**CDK5 (Cell division protein kinase 5), Sus scrofa**

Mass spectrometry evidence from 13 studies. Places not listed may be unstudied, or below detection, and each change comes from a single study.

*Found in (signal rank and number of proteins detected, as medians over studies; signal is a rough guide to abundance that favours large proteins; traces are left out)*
- oocytes	no. 220 of 1700 (1 study)
- caudate nucleus	no. 770 of 5100 (1 study)
- cerebral cortex	no. 760 of 4600 (1 study)
- granulosa cells	no. 1600 of 4300 (1 study)
- right ventricle	no. 2000 of 5000 (1 study)
- pituitary gland	no. 2400 of 6400 (1 study)
- left ventricle	no. 2100 of 5000 (1 study)
- right atrium	no. 2400 of 5200 (1 study)
- left atrium	no. 2400 of 5200 (1 study)
- duodenum	no. 2200 of 3500 (1 study)
- pancreas	no. 3200 of 6500 (2 studies, 3000 to 3300)
- cecum	no. 2400 of 3500 (1 study)
- liver	no. 3100 of 5600 (1 study)
- endometrium	no. 3200 of 5100 (1 study)
- pancreatic ductal organoids	no. 4100 of 8300 (1 study)
- lung	no. 3700 of 6100 (1 study)
- anterior pituitary cells	no. 4300 of 6400 (1 study)